**Arabidopsis thaliana At5g27990 Pre-rRNA-processing protein TSR2**

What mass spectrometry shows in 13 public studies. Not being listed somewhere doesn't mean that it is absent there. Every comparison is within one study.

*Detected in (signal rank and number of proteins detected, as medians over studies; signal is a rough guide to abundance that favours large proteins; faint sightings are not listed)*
- mature pollen	#2100 of 3700 (1 study)
- whole plant	#3200 of 7700 (2 studies, 2600 to 3800)
- cultured cells	#2600 of 4700 (2 studies, 500 to 4600)
- seedling	#3400 of 6000 (6 studies, 2300 to 4600)

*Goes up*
- ciaf1-1 mutant vs wild type Col-0 [leaves of mature rosette of Arabidopsis thaliana]: 1.4× (n=2)
- imbibed (48 h) vs after-ripened seeds, monosomal fraction [seeds of Arabidopsis thaliana accession Cvi-0]: 3.1× (n=3)

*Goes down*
- carbon starvation vs control with carbon [Arabidopsis thaliana Col-0 plants]: 1.5× (n=4)
- nitrogen starvation vs control with nitrogen, in atg5 knockout [Arabidopsis thaliana plants]: 1.5× (n=4)
- carbon starvation vs control with carbon, in atg7 knockout [Arabidopsis thaliana plants]: 2.2× (n=4)
- nitrogen starvation vs control with nitrogen, in atg7 knockout [Arabidopsis thaliana plants]: 1.6× (n=4); this study has 2 more such comparisons